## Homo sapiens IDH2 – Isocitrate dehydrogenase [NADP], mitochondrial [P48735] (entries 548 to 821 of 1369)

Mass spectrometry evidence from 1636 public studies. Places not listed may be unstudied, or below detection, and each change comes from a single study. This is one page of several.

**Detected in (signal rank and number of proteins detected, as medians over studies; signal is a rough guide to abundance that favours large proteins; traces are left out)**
NCI-H1975 cells	no. 610 of 5500 (2 studies, 520 to 700)
Ewing sarcoma cells	no. 710 of 7300 (1 study)
B cells	no. 450 of 2900 (3 studies, 420 to 860)
breast cell lines	no. 400 of 2300 (1 study)
143B cells	no. 560 of 4500 (1 study)
H1944 cells	no. 440 of 2700 (1 study)
MKN45 cells	no. 420 of 2400 (1 study)
22Rv1 cells	no. 600 of 5100 (9 studies, middle half 360 to 850)
HFF-1 cells	no. 580 of 4700 (4 studies, 360 to 1000)
BT-549 cells	no. 650 of 5900 (4 studies, 290 to 1100)
iPSC-derived neural stem cells (Homo sapiens with Dengue virus)	no. 330 of 1500 (1 study)
RPE1 cells	no. 530 of 3800 (4 studies, 310 to 830)
neuroepithelial stem cells	no. 490 of 3200 (1 study)
esophageal epithelium	no. 430 of 2500 (1 study)
hTERT RPE-1 cells	no. 730 of 7100 (3 studies, 440 to 960)
HD-MB03 cells	no. 570 of 4300 (2 studies, 240 to 900)
alveolar type 2 epithelial cells	no. 440 of 2600 (1 study)
internal thoracic artery endothelial cells	no. 480 of 3000 (1 study)
EA.hy926 cells	no. 770 of 7900 (2 studies, 670 to 870)
DKFZ-BT40 cells	no. 650 of 5600 (1 study)
DAOY cells	no. 670 of 5900 (2 studies, 460 to 880)
T24 cells	no. 700 of 6400 (2 studies, 580 to 810)
gingiva	no. 330 of 1400 (1 study)
ACHN cells	no. 520 of 3400 (1 study)
OVSAHO cells	no. 620 of 5000 (1 study)
coronary artery endothelial cells	no. 560 of 3900 (4 studies, 230 to 600)
RD cells	no. 790 of 7700 (2 studies, 710 to 860)
ovarian clear cell carcinoma cells	no. 700 of 6100 (1 study)
carotid artery	no. 420 of 2200 (1 study)
HEL cells	no. 670 of 5500 (1 study)
BJ-5ta cells	no. 730 of 6400 (1 study)
epidermis	no. 390 of 1900 (5 studies, 170 to 570)
RT-112 cells	no. 470 of 2600 (1 study)
A549 cells (Homo sapiens with Influenza A virus)	no. 780 of 7100 (4 studies, 400 to 1300)
epidermis of skin equivalent	no. 560 of 3700 (1 study)
meninges	no. 490 of 2800 (2 studies, 140 to 830)
SKOV3-IP1 cells	no. 730 of 6300 (1 study)
DLD-1 cells	no. 600 of 4200 (8 studies, middle half 570 to 800)
A549 cells (Homo sapiens with Human adenovirus C serotype 5)	no. 700 of 5600 (1 study)
SK-MEL-28 cells	no. 780 of 7000 (2 studies, 720 to 840)
iPSC-derived skeletal muscle cells	no. 320 of 1200 (1 study)
small intestine epithelium	no. 280 of 890 (1 study)
hESC-derived organoids	no. 800 of 7200 (1 study)
K562 cells	no. 730 of 5900 (23 studies, middle half 550 to 1000)
intervertebral disc	no. 350 of 1400 (1 study)
bile duct	no. 500 of 2800 (2 studies, 480 to 510)
92-1 cells	no. 510 of 2900 (1 study)
bladder cancer cell lines	no. 660 of 4900 (1 study)
UT-7 cells	no. 730 of 5900 (1 study)
melanoma	no. 810 of 7300 (3 studies, 180 to 5000)
MEG-01 cells	no. 810 of 7300 (2 studies, 440 to 1200)
cervix	no. 200 of 460 (1 study)
epidermal keratinocytes	no. 520 of 2900 (3 studies, 300 to 780)
MD55A3 cells	no. 850 of 7700 (1 study)
iPS cells	no. 560 of 3400 (5 studies, 380 to 830)
UPMM3 cells	no. 550 of 3200 (1 study)
fibroblasts (Homo sapiens with human cytomegalovirus)	no. 800 of 6600 (1 study)
dermis	no. 470 of 2300 (3 studies, 400 to 1000)
paraganglioma	no. 580 of 3500 (1 study)
U-87 MG cells	no. 710 of 5200 (4 studies, 83 to 1000)
urinary bladder	no. 550 of 3100 (2 studies, 460 to 630)
cerebellar cortex	no. 330 of 1100 (2 studies, 180 to 490)
urothelial tumoroids	no. 620 of 3800 (1 study)
B-ALL cells	no. 420 of 1800 (1 study)
MKN cells	no. 470 of 2200 (1 study)
NUGC-4 cells	no. 480 of 2300 (1 study)
renal proximal tubular epithelial cells	no. 870 of 7500 (1 study)
subcutaneous adipose tissue	no. 560 of 3100 (4 studies, 440 to 850)
abdominal aorta	no. 250 of 600 (1 study)
appendix	no. 460 of 2000 (1 study)
MO3.13 cells	no. 440 of 1800 (4 studies, 250 to 570)
H4 cells	no. 730 of 5100 (1 study)
BEAS-2B cells	no. 730 of 5100 (2 studies, 530 to 930)
myospheres	no. 510 of 2500 (1 study)
renal proximal tubular epithelial cells (Homo sapiens with BK polyomavirus)	no. 890 of 7500 (1 study)
HK-2 cells (Homo sapiens with Severe acute respiratory syndrome coronavirus 2)	no. 680 of 4300 (1 study)
visceral adipose tissue	no. 490 of 2300 (3 studies, 270 to 710)
saliva (microbial community with Homo sapiens)	no. 350 of 1100 (1 study)
MDA-MB-435 cells	no. 470 of 2000 (1 study)
induced pluripotent stem cells	no. 870 of 7000 (20 studies, middle half 510 to 1100)
NCI-H292 cells	no. 470 of 2000 (1 study)
HCCLM3 cells	no. 800 of 5800 (1 study)
HFF-1 cells (Homo sapiens with Monkeypox virus)	no. 580 of 3000 (1 study)
OE19 cells	no. 600 of 3200 (1 study)
A549 cells	no. 830 of 6200 (32 studies, middle half 700 to 990)
fibroblastic foci	no. 470 of 2000 (2 studies, 380 to 560)
breast lobules	no. 320 of 900 (1 study)
A549 cells (Homo sapiens with Influenza B virus)	no. 780 of 5300 (1 study)
cartilage chondrocytes	no. 600 of 3100 (1 study)
293T cells	no. 790 of 5400 (2 studies, 580 to 1000)
amnion	no. 500 of 2100 (1 study)
bone marrow mesenchymal stem cells	no. 690 of 4000 (3 studies, 550 to 1300)
C1R cells	no. 520 of 2200 (1 study)
IGROV1 cells	no. 780 of 5200 (1 study)
K029A cells	no. 890 of 6600 (1 study)
PEO1 cells	no. 870 of 6300 (1 study)
ECRF24 cells	no. 630 of 3300 (1 study)
OE33 cells	no. 740 of 4600 (2 studies, 610 to 870)
myoblasts	no. 570 of 2700 (2 studies, 280 to 860)
SNU-423 cells	no. 900 of 6600 (1 study)
coronary artery smooth muscle cells	no. 670 of 3600 (2 studies, 630 to 700)
LUHMES cells	no. 770 of 4700 (2 studies, 490 to 1000)
RERF-LC-KJ cells	no. 640 of 3300 (1 study)
MCF7-TR cells	no. 400 of 1300 (1 study)
osteosarcoma cells	no. 940 of 7100 (1 study)
2-cell embryo	no. 880 of 6100 (1 study)
femoral artery	no. 680 of 3600 (1 study)
oral squamous cell carcinoma tissue	no. 460 of 1700 (1 study)
urothelial tumor cells	no. 690 of 3700 (1 study)
PL45 cells	no. 560 of 2500 (1 study)
adrenal gland	no. 900 of 6300 (3 studies, 760 to 1200)
foreskin fibroblasts	no. 620 of 3000 (3 studies, 500 to 640)
urine	no. 540 of 2300 (2 studies, 390 to 690)
786-O cells	no. 500 of 1900 (2 studies, 400 to 600)
mature scar	no. 430 of 1400 (1 study)
AsPC-1 cells	no. 730 of 4000 (3 studies, 430 to 880)
A549 cells (Homo sapiens with Simian adenovirus Y25 with Severe acute respiratory syndrome coronavirus 2)	no. 930 of 6400 (1 study)
cancer cell lines	no. 970 of 6900 (2 studies, 750 to 1200)
A431/CCKBR cells	no. 690 of 3500 (1 study)
oocytes	no. 510 of 1900 (1 study)
SW480 cells	no. 940 of 6500 (9 studies, middle half 550 to 1200)
H460 cells	no. 820 of 4800 (2 studies, 210 to 1400)
stem cell-derived cerebral organoids	no. 890 of 5600 (1 study)
CuFi-5 cells	no. 720 of 3700 (1 study)
H9 embryonic stem cells	no. 810 of 4600 (1 study)
BT40 cells	no. 820 of 4600 (1 study)
HFF cells infected with parasites (Toxoplasma gondii with Homo sapiens)	no. 760 of 4000 (1 study)
RD cells (Homo sapiens with Enterovirus A71)	no. 610 of 2600 (1 study)
SW1990 cells	no. 1000 of 7000 (1 study)
SK-OV-3 cells	no. 800 of 4400 (4 studies, 690 to 960)
HEK293T cells	no. 880 of 5400 (44 studies, middle half 630 to 1400)
MIA PaCa-2 cells	no. 870 of 5100 (13 studies, middle half 540 to 1000)
bronchial epithelial cells	no. 820 of 4600 (2 studies, 570 to 1100)
Caco-2 cells	no. 850 of 4900 (6 studies, 600 to 1400)
infrarenal aorta	no. 590 of 2300 (1 study)
hematopoietic stem cells	no. 720 of 3500 (1 study)
Caki-2 cells	no. 560 of 2100 (2 studies, 500 to 630)
tumor pericytes	no. 920 of 5600 (1 study)
neuroblastoma cells	no. 490 of 1600 (3 studies, 190 to 500)
hepatic progenitor cells	no. 720 of 3400 (1 study)
1321N1 cells	no. 1300 of 11000 (1 study)
cytotrophoblast progenitor cells	no. 670 of 2900 (1 study)
HBLAK cells	no. 620 of 2400 (1 study)
OV231 cells	no. 1100 of 7200 (1 study)
MFM223 and MDA-MB-231 cells	no. 1100 of 6900 (1 study)
MRC-5 cells	no. 760 of 3500 (3 studies, 530 to 1300)
H1975 cells	no. 700 of 3000 (1 study)
lymphoma cell lines	no. 1200 of 9100 (1 study)
adrenal medulla	no. 640 of 2400 (1 study)
pancreatic stellate cells	no. 680 of 2800 (2 studies, 600 to 760)
lung alveoli	no. 540 of 1700 (1 study)
OSU-CLL cells	no. 380 of 840 (1 study)
NCH82 cells	no. 670 of 2600 (1 study)
embryonic stem cells	no. 1100 of 7100 (6 studies, 730 to 2000)
EGI-1 cells	no. 1000 of 5800 (1 study)
mesenchymal stem cells	no. 930 of 4800 (4 studies, 250 to 1400)
hair shaft	no. 280 of 440 (1 study)
cerebral arteries	no. 280 of 430 (1 study)
OVCAR-8 cells	no. 1100 of 6000 (3 studies, 1000 to 1500)
QBI-293 cells	no. 1100 of 7000 (1 study)
pancreatic cancer cell lines	no. 810 of 3500 (1 study)
HMEC-1 cells	no. 790 of 3300 (1 study)
skeletal muscle myotubes	no. 810 of 3400 (2 studies, 620 to 1000)
thyroid	no. 610 of 1900 (3 studies, 270 to 1300)
Huh-7 Lunet cells	no. 720 of 2700 (1 study)
HAP1 cells	no. 1200 of 7000 (12 studies, middle half 740 to 1500)
alveoli	no. 530 of 1400 (1 study)
SUIT-2 cells	no. 710 of 2500 (1 study)
anterior lens capsule	no. 1100 of 5500 (1 study)
meibomian gland carcinoma cells	no. 870 of 3800 (1 study)
cerebral thrombus	no. 330 of 530 (1 study)
H441 cells	no. 1200 of 7600 (3 studies, 830 to 1700)
mammary epithelial and breast cancer cell lines	no. 940 of 4300 (1 study)
WM-266-4 cells	no. 720 of 2500 (1 study)
bronchial epithelial cells (Homo sapiens with Severe acute respiratory syndrome-related coronavirus)	no. 1100 of 5400 (1 study)
dermal interstitial fluid	no. 520 of 1300 (1 study)
A549-hACE2 cells	no. 1200 of 6700 (1 study)
Capan-2 cells	no. 720 of 2400 (3 studies, 360 to 800)
trophectoderm stem cells	no. 810 of 3000 (1 study)
ABC-1 cells	no. 860 of 3300 (1 study)
limbal epithelial stem cells	no. 960 of 4100 (1 study)
gingival crevicular fluid (Homo sapiens with microbial community)	no. 750 of 2500 (1 study)
aortic valve	no. 940 of 3800 (1 study)
T-REx-293 cells	no. 1300 of 7100 (2 studies, 1100 to 1500)
carotid atherosclerotic plaque	no. 830 of 3000 (2 studies, 360 to 1300)
germinal vesicle oocytes	no. 1200 of 6000 (1 study)
PANC-1 and stellate cell co-culture	no. 710 of 2200 (1 study)
lateral ganglionic eminence	no. 420 of 770 (1 study)
retina	no. 980 of 4100 (2 studies, 780 to 1200)
SK-MEL-239 cells	no. 1000 of 4700 (1 study)
uterine fluid	no. 760 of 2400 (1 study)
NUGC cells	no. 730 of 2200 (1 study)
SiHa cells	no. 580 of 1400 (1 study)
SUM159PT cells	no. 1200 of 5600 (5 studies, 850 to 3400)
endometrial stromal cells	no. 550 of 1300 (1 study)
A549-hACE2 cells (Homo sapiens with Severe acute respiratory syndrome coronavirus 2)	no. 1300 of 6700 (1 study)
lymph node	no. 700 of 2000 (1 study)
subplate	no. 450 of 830 (1 study)
myoblasts (Homo sapiens with Zika virus)	no. 900 of 3300 (1 study)
bile	no. 710 of 2000 (2 studies, 350 to 1100)
keratinocytes	no. 1000 of 4100 (6 studies, 340 to 2200)
HSC-6 cells	no. 900 of 3200 (1 study)
U251 cells	no. 1200 of 5400 (3 studies, 580 to 1200)
Caco-2 cells (Homo sapiens with Severe acute respiratory syndrome coronavirus 2)	no. 1100 of 5100 (4 studies, 680 to 1200)
EBC-1 cells	no. 1100 of 5000 (2 studies, 550 to 1700)
BLM cells	no. 1400 of 7700 (1 study)
BT12 cells	no. 780 of 2400 (1 study)
DU145 cells	no. 1300 of 6200 (2 studies, 870 to 1700)
intracellular in epithelial cells (Pseudomonas aeruginosa with Homo sapiens)	no. 1000 of 4200 (1 study)
low-grade serous ovarian cancer cells	no. 940 of 3400 (1 study)
cholangiocytes	no. 1400 of 7500 (1 study)
granulosa cells	no. 1000 of 4000 (4 studies, 870 to 1300)
PC-3 and PC-3M cells	no. 830 of 2600 (1 study)
epithelial cells	no. 860 of 2900 (1 study)
WI-38 cells	no. 810 of 2500 (1 study)
Hs 766T cells	no. 790 of 2400 (2 studies, 500 to 1100)
HGEK-16 gingival keratinocytes (Homo sapiens with Aggregatibacter actinomycetemcomitans)	no. 940 of 3300 (1 study)
A549-ACE2 cells (Homo sapiens with Severe acute respiratory syndrome coronavirus 2)	no. 1200 of 5700 (3 studies, 780 to 1400)
bronchial epithelial cells (Homo sapiens with Severe acute respiratory syndrome coronavirus 2)	no. 1200 of 5400 (1 study)
A549-ACE2 cells	no. 1300 of 5700 (3 studies, 740 to 1400)
NCM460 cells	no. 620 of 1300 (1 study)
HEK293 cells	no. 1300 of 5700 (48 studies, middle half 750 to 1700)
TIG-3 cells	no. 1400 of 6700 (1 study)
UM-UC-3 cells	no. 1100 of 4100 (2 studies, 970 to 1200)
CHME3 cells	no. 1000 of 3800 (1 study)
WM239A cells	no. 1400 of 7200 (1 study)
MCF10A cells	no. 1300 of 6300 (7 studies, 480 to 2400)
cerebellar white matter	no. 510 of 890 (1 study)
adipose-derived stem cells	no. 950 of 3100 (1 study)
NCI-H23 cells	no. 1300 of 6100 (2 studies, 800 to 1900)
upper respiratory tract swabs (Homo sapiens with Severe acute respiratory syndrome coronavirus 2)	no. 600 of 1200 (1 study)
striatum	no. 500 of 840 (1 study)
HBEC3-KT cells	no. 1200 of 4600 (1 study)
SCC13 cells	no. 1200 of 4400 (1 study)
stratum corneum	no. 1000 of 3500 (1 study)
Caki-1 cells	no. 930 of 2800 (2 studies, 800 to 1100)
HCT116 cells	no. 1300 of 5300 (33 studies, middle half 1000 to 1600)
LX-2 cells	no. 1500 of 7300 (2 studies, 1400 to 1600)
HEK293A cells	no. 1200 of 4400 (1 study)
N/TERT keratinocytes	no. 1200 of 4700 (1 study)
cardiac fibroblasts	no. 1000 of 3200 (2 studies, 860 to 1100)
AMO-1 cells	no. 1300 of 5300 (1 study)
maternal-fetal contact region	no. 620 of 1200 (1 study)
OV81.2 cells	no. 1500 of 7200 (1 study)
SW480 and SW620 cells	no. 1100 of 3700 (1 study)
2102Ep cells	no. 1000 of 3200 (1 study)
HPNE cells	no. 1300 of 4900 (1 study)
A549-ACE2 cells (Homo sapiens with Severe acute respiratory syndrome-related coronavirus)	no. 1400 of 5700 (1 study)
olfactory neuroepithelial cells	no. 980 of 2900 (1 study)
pancreatic cancer cells	no. 1400 of 6300 (3 studies, 110 to 1500)
A549 cells (Homo sapiens with Severe acute respiratory syndrome coronavirus 2)	no. 1200 of 4100 (4 studies, 640 to 1300)
BxPC-3 cells	no. 1100 of 3300 (3 studies, 1100 to 1400)
spinal cord	no. 530 of 820 (1 study)
LN-229 cells	no. 990 of 2900 (1 study)
HGEK-16 gingival keratinocytes (Homo sapiens with Aggregatibacter aphrophilus)	no. 1100 of 3300 (1 study)
endometrial organoids	no. 600 of 1100 (1 study)
tear fluid	no. 1000 of 3100 (3 studies, 980 to 1400)
Ramos cells	no. 1300 of 4500 (5 studies, 890 to 2200)
blastocyst	no. 1400 of 5800 (1 study)
A431 cells	no. 1500 of 6200 (4 studies, 1100 to 1900)
testicular peritubular cells	no. 960 of 2600 (2 studies, 790 to 1100)
HGEK-16 gingival keratinocytes	no. 1100 of 3100 (1 study)
meningioma	no. 760 of 1600 (2 studies, 630 to 900)
sperm	no. 1200 of 4000 (7 studies, 690 to 1900)
H292 cells	no. 780 of 1700 (1 study)
intrahepatic cholangiocarcinoma cell lines	no. 990 of 2700 (1 study)
HT-1080 cells	no. 1800 of 8500 (2 studies, 1600 to 2000)
HFE145 cells	no. 950 of 2400 (1 study)
A375 cells	no. 1500 of 5800 (13 studies, middle half 800 to 2500)
testis	no. 1200 of 3900 (2 studies, 550 to 1900)
hCMEC/D3 cells	no. 1500 of 5500 (2 studies, 620 to 2300)
HGEK-16 gingival keratinocytes (Homo sapiens with Aggregatibacter aphrophilus with Aggregatibacter actinomycetemcomitans)	no. 1100 of 3300 (1 study)
aortic smooth muscle cells	no. 1400 of 5300 (1 study)
H1299 cells	no. 1700 of 7300 (3 studies, 960 to 3900)